== rho, Transcription termination factor Rho, Helicobacter pylori [Q9ZLS9] ==

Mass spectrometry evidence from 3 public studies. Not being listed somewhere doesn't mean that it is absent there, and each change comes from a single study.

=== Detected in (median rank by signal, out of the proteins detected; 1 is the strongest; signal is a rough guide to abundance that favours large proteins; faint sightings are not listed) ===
* cultured cells | no. 320 of 1100 (3 studies, 200 to 610)

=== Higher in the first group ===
* shaving supernatant of live Helicobacter pylori strain J99 cells | trypsin shaving vs no trypsin, 10 min, unfixed cells | 2.7x (n=4)
* shaving supernatant of live Helicobacter pylori strain J99 cells | trypsin shaving vs no trypsin, 20 min, unfixed cells | 2.5x (n=4)
* shaving supernatant of live Helicobacter pylori strain J99 cells | trypsin shaving vs no trypsin, 30 min, unfixed cells | 2.7x (n=4)
* shaving supernatant of live Helicobacter pylori strain J99 cells | trypsin shaving vs no trypsin, 30 min, PFA-fixed cells | 1.6x (n=4)